== Homo sapiens TUFM Elongation factor Tu, mitochondrial (entries 1 to 259 of 1298) ==

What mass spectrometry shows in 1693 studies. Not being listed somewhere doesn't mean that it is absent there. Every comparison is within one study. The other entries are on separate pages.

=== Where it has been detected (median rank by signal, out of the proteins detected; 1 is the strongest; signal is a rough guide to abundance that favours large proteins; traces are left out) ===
* NCI-H660 cells	#24 of 9500 (1 study)
* kidney tubules	#18 of 5000 (1 study)
* PEO1 cells	#22 of 6300 (1 study)
* pancreatic cancer cells	#33 of 6300 (3 studies, 2 to 35)
* OV231 cells	#36 of 7200 (1 study)
* T2 cells	#31 of 4700 (1 study)
* LP-1 cells	#47 of 8100 (1 study)
* TT cells	#48 of 8100 (1 study)
* differentiated neurons	#32 of 3200 (1 study)
* C3A cells	#34 of 3400 (1 study)
* Calu-3 cells	#50 of 7400 (2 studies, 34 to 67)
* SU.86.86 cells	#53 of 7900 (1 study)
* KYSE-270 cells	#56 of 8300 (1 study)
* NUGC-4 cells	#30 of 2300 (1 study)
* JJN-3 cells	#59 of 8400 (1 study)
* proximal tubular epithelial cells	#56 of 6400 (1 study)
* 1321N1 cells	#75 of 11000 (1 study)
* bone marrow plasma cells	#53 of 4900 (2 studies, 50 to 56)
* OPM-2 cells	#70 of 8100 (1 study)
* LS180 cells	#81 of 11000 (1 study)
* MD55A3 cells	#70 of 7700 (1 study)
* OMM2.3 cells	#47 of 3300 (1 study)
* kidney tubulointerstitium	#72 of 6800 (1 study)
* valve interstitial cells	#77 of 7600 (1 study)
* HepAD38 cells	#59 of 4400 (1 study)
* KM12SM cells	#73 of 6700 (1 study)
* KM12C cells	#75 of 6800 (1 study)
* THP-1 macrophages (Homo sapiens with Vaccinia virus)	#78 of 7200 (1 study)
* colorectal adenoma	#67 of 5200 (2 studies, 47 to 87)
* ME-1 cells	#71 of 5800 (1 study)
* UPMM3 cells	#54 of 3200 (1 study)
* N/TERT-1 keratinocytes	#79 of 6900 (1 study)
* NCI-H929 cells	#88 of 8500 (1 study)
* acute myeloid leukemia cells	#63 of 4300 (1 study)
* gastric cancer cell lines	#84 of 7500 (1 study)
* cultured cancer cells	#89 of 8300 (1 study)
* SK-MEL-2 cells	#80 of 6600 (1 study)
* Purkinje cells	#58 of 3400 (1 study)
* AsPC-1 cells	#63 of 4000 (3 studies, 56 to 100)
* OECM-1 cells	#82 of 6700 (1 study)
* CD34+ hematopoietic stem/progenitor cells	#84 of 7000 (1 study)
* UPMM2 cells	#55 of 3000 (1 study)
* AML blasts	#76 of 5800 (2 studies, 49 to 100)
* Hep3B2.1-7 cells	#82 of 6600 (1 study)
* RKO cells	#74 of 5200 (9 studies, middle half 53 to 100)
* SK-N-SH cells	#60 of 3300 (1 study)
* patient-derived glioblastoma cells	#68 of 4100 (1 study)
* SF188 cells	#56 of 2800 (1 study)
* medulloblastoma tumor	#98 of 8300 (1 study)
* 451Lu cells	#68 of 4000 (1 study)
* Huh7 cells (Homo sapiens with SARS coronavirus)	#87 of 6500 (1 study)
* HepG2 cells	#82 of 5700 (22 studies, middle half 51 to 140)
* MKN45 cells	#55 of 2400 (1 study)
* right atrium	#81 of 5200 (2 studies, 78 to 84)
* occipital artery	#73 of 4200 (1 study)
* KM12L4a cells	#85 of 5600 (1 study)
* MEL202 R625G-DEG cells	#100 of 7900 (1 study)
* T-REx-293 cells	#96 of 7100 (2 studies, 61 to 130)
* gingival epithelial cells	#39 of 1100 (1 study)
* SK-MEL-28 cells	#97 of 7000 (2 studies, 71 to 120)
* Calu-3 cells (Homo sapiens with Severe acute respiratory syndrome coronavirus 2)	#100 of 7400 (4 studies, 50 to 170)
* DKFZ-BT66 cells	#88 of 5700 (1 study)
* Expi293F cells	#68 of 3400 (1 study)
* RH36 cells	#77 of 4300 (1 study)
* PLB-985 cells	#91 of 5900 (1 study)
* MDA-MB-435 cells	#54 of 2000 (1 study)
* bladder cancer cell lines	#84 of 4900 (1 study)
* differentiated neural progenitor cells	#93 of 5900 (1 study)
* lymphoma cell lines	#120 of 9100 (1 study)
* MIA PaCa-2 cells	#88 of 5100 (13 studies, middle half 65 to 120)
* induced hepatocytes	#95 of 5900 (1 study)
* Ewing sarcoma cells	#110 of 7300 (1 study)
* Huh7 cells (Homo sapiens with MERS coronavirus)	#100 of 6900 (1 study)
* 293T cells (Homo sapiens with Severe acute respiratory syndrome coronavirus 2)	#110 of 7600 (1 study)
* colon goblet cells	#100 of 6800 (1 study)
* mobilized peripheral blood CD34+ cells	#120 of 8300 (1 study)
* SW1463 cells	#120 of 8600 (1 study)
* left atrium	#95 of 5300 (1 study)
* NBL-S cells	#82 of 3900 (1 study)
* prostate tumor orthograft (Homo sapiens with Mus musculus)	#72 of 3000 (1 study)
* iPSC-derived astrocytes	#110 of 6800 (4 studies, 31 to 370)
* transplanted colon organoids	#91 of 4700 (1 study)
* myospheres	#66 of 2500 (1 study)
* peripheral blood leukocytes	#85 of 4100 (1 study)
* LNCaP cells	#94 of 5000 (8 studies, middle half 54 to 150)
* leukemic stem/progenitor cells	#120 of 7800 (1 study)
* LS1034 cells	#120 of 7900 (1 study)
* U1 cells (Homo sapiens with Human immunodeficiency virus 1)	#110 of 6400 (1 study)
* temporal artery	#88 of 4200 (1 study)
* SNU-C5 cells (Homo sapiens with Escherichia coli)	#130 of 9100 (1 study)
* HL-60 cells	#92 of 4600 (6 studies, 40 to 190)
* H1299 cells	#120 of 7300 (3 studies, 59 to 150)
* 22Rv1 cells	#98 of 5100 (9 studies, middle half 97 to 190)
* medulloblastoma	#120 of 7700 (2 studies, 89 to 160)
* OV81.2 cells	#120 of 7200 (1 study)
* chronic lymphocytic leukemia cells	#86 of 3800 (3 studies, 36 to 140)
* prostate cancer cells	#94 of 4500 (4 studies, 24 to 430)
* peripheral blood leukemia cells	#100 of 5600 (3 studies, 83 to 110)
* SaOS-2 cells	#100 of 5400 (2 studies, 27 to 180)
* PNT1A cells	#100 of 5300 (1 study)
* SK-N-BE(2) cells (Homo sapiens with Human alphaherpesvirus 3)	#110 of 5600 (1 study)
* limbal epithelial stem cells	#91 of 4100 (1 study)
* HBLAK cells	#70 of 2400 (1 study)
* LGG275 astrocytoma cells	#100 of 5300 (1 study)
* vertebral bone marrow	#40 of 760 (1 study)
* HEK293 Flp-In cells	#130 of 8400 (1 study)
* BT12 cells	#71 of 2400 (1 study)
* vertebra bone marrow	#110 of 5400 (1 study)
* mammary epithelial and breast cancer cell lines	#97 of 4300 (1 study)
* JeKo-1 cells	#110 of 5500 (1 study)
* iPSC-derived retinal pigment epithelium	#130 of 7600 (1 study)
* Caco-2 cells (Homo sapiens with Severe acute respiratory syndrome coronavirus 2)	#110 of 5100 (4 studies, 60 to 170)
* OCI-AML5 cells	#120 of 5900 (1 study)
* AMO-1 cells	#94 of 3900 (2 studies, 92 to 97)
* UPMD2 cells	#85 of 3200 (1 study)
* tumor pericytes	#110 of 5600 (1 study)
* SKM-1 cells	#120 of 6000 (1 study)
* SNU-C5 cells	#140 of 8000 (1 study)
* 1411H cells	#70 of 2100 (1 study)
* peripheral blood AML blasts	#120 of 5500 (1 study)
* MNT-1 cells	#120 of 5800 (2 studies, 78 to 160)
* KMS-34 cells	#110 of 4700 (1 study)
* ML-2 cells	#120 of 5800 (1 study)
* granulosa cells	#99 of 4000 (4 studies, 66 to 240)
* KG-1 cells	#120 of 6000 (1 study)
* SIG-M5 cells	#120 of 5800 (1 study)
* SK-N-SH cells (Homo sapiens with Japanese encephalitis virus)	#89 of 3200 (1 study)
* CD34+ bone marrow cells	#100 of 4100 (1 study)
* TEX cells	#130 of 6800 (1 study)
* H460 cells	#110 of 4800 (2 studies)
* pericytes	#130 of 6500 (1 study)
* MCF7 and T47D cells	#140 of 7400 (1 study)
* LX-2 cells	#140 of 7300 (2 studies, 130 to 140)
* A431/CCKBR cells	#95 of 3500 (1 study)
* HCT116 cells	#110 of 5100 (34 studies, middle half 100 to 180)
* H292 cells	#66 of 1700 (1 study)
* K562 cells	#120 of 5900 (24 studies, middle half 79 to 160)
* HPAF-II cells	#84 of 2700 (3 studies, 81 to 130)
* SK-N-SH cells (Homo sapiens with West Nile virus)	#93 of 3200 (1 study)
* PSN1 cells	#160 of 8900 (1 study)
* PL45 cells	#82 of 2500 (1 study)
* D283 Med cells	#160 of 9600 (1 study)
* A375 cells	#120 of 5600 (16 studies, middle half 84 to 160)
* 293T cells	#120 of 5400 (2 studies, 110 to 140)
* myocardium	#88 of 2800 (1 study)
* RPMI-8226 cells	#120 of 4900 (3 studies, 70 to 150)
* A549 cells (Homo sapiens with Human adenovirus C serotype 5)	#120 of 5600 (1 study)
* NLF cells	#100 of 3600 (1 study)
* heart left ventricle	#93 of 3100 (5 studies, 76 to 130)
* astrocytes (Homo sapiens with Human immunodeficiency virus 1 with Severe acute respiratory syndrome coronavirus 2)	#120 of 5600 (1 study)
* A549 cells (Homo sapiens with Influenza A virus)	#140 of 7100 (4 studies, 69 to 320)
* MM.1S cells	#130 of 5600 (8 studies, middle half 110 to 140)
* H441 cells	#150 of 7600 (3 studies, 110 to 230)
* MEG-01 cells	#140 of 7300 (2 studies, 83 to 200)
* nasal epithelium ALI culture	#110 of 4300 (1 study)
* NALM-6 cells	#160 of 8100 (1 study)
* iPSC-derived myoblasts	#130 of 5700 (1 study)
* nasal epithelium ALI culture (Homo sapiens with Severe acute respiratory syndrome coronavirus 2)	#110 of 4300 (1 study)
* kidney	#91 of 2700 (10 studies, middle half 87 to 130)
* U-937 cells	#120 of 4900 (7 studies, 40 to 220)
* HSMM-C3 cells	#110 of 4100 (1 study)
* VM-Cub-1 cells	#86 of 2400 (1 study)
* SD-1 cells	#130 of 5700 (1 study)
* DLD-1 cells	#110 of 3800 (9 studies, middle half 110 to 130)
* SNU-423 cells	#140 of 6600 (1 study)
* MM6 cells	#140 of 5900 (1 study)
* OCI-AML2 cells	#130 of 5200 (2 studies, 78 to 180)
* exocrine pancreas	#140 of 5800 (2 studies, 120 to 150)
* SK-N-SH cells (Homo sapiens with Severe acute respiratory syndrome coronavirus 2)	#120 of 4600 (1 study)
* Ramos cells	#120 of 4500 (5 studies, 80 to 230)
* WM239A cells	#150 of 7200 (1 study)
* HMC3 cells	#160 of 8100 (2 studies, 110 to 220)
* fibroblasts (Homo sapiens with Human betaherpesvirus 5)	#150 of 6900 (1 study)
* low-grade serous ovarian carcinoma cell lines	#130 of 5500 (1 study)
* 143B cells	#120 of 4500 (1 study)
* patient-derived tumoroids	#150 of 6600 (1 study)
* stem cell-derived cardiomyocyte aggregates	#120 of 4000 (1 study)
* A549-hACE2 cells	#150 of 6700 (1 study)
* A549-hACE2 cells (Homo sapiens with Severe acute respiratory syndrome coronavirus 2)	#150 of 6700 (1 study)
* OVCAR-3 cells	#160 of 7300 (3 studies, 49 to 240)
* NUGC cells	#88 of 2200 (1 study)
* iPSC-derived cardiac cells	#150 of 6800 (1 study)
* left ventricle	#130 of 5000 (5 studies, 75 to 160)
* naive pluripotent stem cells	#120 of 4300 (1 study)
* SW1710 cells	#94 of 2500 (1 study)
* AGS cells	#140 of 5300 (3 studies, 110 to 320)
* hippocampal graft (Homo sapiens with Mus musculus)	#160 of 7600 (1 study)
* honeycomb cyst airway	#110 of 3500 (1 study)
* NCI-H23 cells	#140 of 5400 (2 studies, 41 to 240)
* 1BR3-hTERT cells	#160 of 7400 (1 study)
* LNCaP-abl cells	#84 of 1900 (1 study)
* SCC61 cells	#110 of 3300 (1 study)
* skin tumor	#120 of 3500 (2 studies, 55 to 180)
* HCCLM3 cells	#150 of 5800 (1 study)
* KURAMOCHI cells	#140 of 5100 (1 study)
* NB1 cells	#180 of 8300 (2 studies, 96 to 260)
* cardiac microtissue	#110 of 3300 (1 study)
* cardiac organoids	#140 of 5200 (2 studies, 120 to 160)
* testis	#120 of 3900 (2 studies, 70 to 180)
* liver spheroids	#120 of 3700 (2 studies, 100 to 140)
* melanoma	#170 of 7300 (3 studies, 150 to 400)
* premotor cortex	#120 of 3700 (1 study)
* colon mucosa	#120 of 3700 (4 studies, 83 to 150)
* HSC-6 cells	#110 of 3200 (1 study)
* HPDE cells	#100 of 2500 (1 study)
* iPSC-derived cardiomyocytes	#140 of 4600 (8 studies, middle half 100 to 300)
* OVCAR-8 cells	#160 of 6000 (3 studies, 73 to 290)
* enteroids	#160 of 6300 (1 study)
* LS174T cells	#140 of 4700 (2 studies, 120 to 160)
* A375R cells	#150 of 5600 (1 study)
* SK-MEL-147 cells	#180 of 8000 (1 study)
* astrocytes (Homo sapiens with Severe acute respiratory syndrome coronavirus 2)	#150 of 5600 (1 study)
* OCI-Ly1 cells	#180 of 7900 (1 study)
* EOL-1 cells	#160 of 5900 (1 study)
* ReN-derived astrocytes	#98 of 2300 (1 study)
* iPSC-derived endothelial cells	#170 of 6700 (1 study)
* SET-2 cells	#160 of 5900 (1 study)
* Huh7 cells (Homo sapiens with Severe acute respiratory syndrome coronavirus 2)	#160 of 5900 (2 studies, 97 to 220)
* MCF7 cells	#130 of 4100 (38 studies, middle half 110 to 200)
* LUHMES cells	#140 of 4700 (2 studies, 82 to 200)
* SH-SY5Y cells	#170 of 7100 (16 studies, middle half 110 to 240)
* GAMG cells	#170 of 7000 (2 studies, 150 to 200)
* Ewing sarcoma xenograft tumors (Homo sapiens with Mus musculus)	#160 of 5600 (1 study)
* CHLA-266 cells	#110 of 2700 (1 study)
* Caco-2 cells	#140 of 4500 (7 studies, 88 to 320)
* RMG-1 cells	#100 of 2500 (1 study)
* CuFi-5 cells	#130 of 3700 (1 study)
* temporal cortex	#150 of 4800 (2 studies, 130 to 160)
* breast cell lines	#100 of 2300 (1 study)
* CaOV3 cells	#150 of 5000 (1 study)
* AC16 cells (Homo sapiens with Severe acute respiratory syndrome coronavirus 2)	#140 of 4400 (1 study)
* pancreatic islets	#140 of 4700 (3 studies, 97 to 580)
* NCI-H838 cells	#120 of 3100 (1 study)
* memory T cells	#160 of 5500 (1 study)
* pancreas	#130 of 3600 (6 studies, 62 to 1000)
* brain microvascular endothelial cells	#150 of 4900 (5 studies, 140 to 230)
* RS4;11 cells	#160 of 5800 (1 study)
* PL-21 cells	#160 of 5700 (1 study)
* SW480 cells	#170 of 6500 (9 studies, middle half 140 to 210)
* CD4+CCR6+ T cells	#150 of 5000 (1 study)
* SKOV3-IP1 cells	#170 of 6300 (1 study)
* fibroblasts (Homo sapiens with human cytomegalovirus)	#170 of 6600 (1 study)
* HCA2 fibroblasts	#95 of 2000 (1 study)
* ovarian tumor	#180 of 7300 (3 studies, 120 to 200)
* NCI-H292 cells	#97 of 2000 (1 study)
* induced neurons	#160 of 5900 (5 studies, 48 to 300)
* HaCaT cells	#100 of 2300 (10 studies, middle half 82 to 190)
* sensorimotor cortex	#120 of 3200 (1 study)
* HepaRG cells	#100 of 2200 (3 studies, 51 to 100)
* RD cells	#190 of 7700 (2 studies, 100 to 280)
* Huh7 cells	#180 of 6900 (13 studies, middle half 130 to 210)
* colorectal cancer organoids	#150 of 4600 (4 studies, 60 to 290)
* kidney cortex	#120 of 3100 (3 studies, 53 to 140)
* pancreatic ductal adenocarcinoma xenograft (Homo sapiens with Mus musculus)	#120 of 2800 (1 study)
* THP-1 cells (Homo sapiens with Semliki Forest virus)	#150 of 4900 (1 study)
* trophectoderm-like cells	#200 of 8600 (1 study)
* pericytes (Homo sapiens with Human immunodeficiency virus 1 with Severe acute respiratory syndrome coronavirus 2)	#180 of 6500 (1 study)
* right atrial appendage	#140 of 3900 (1 study)
* small airway	#110 of 2600 (1 study)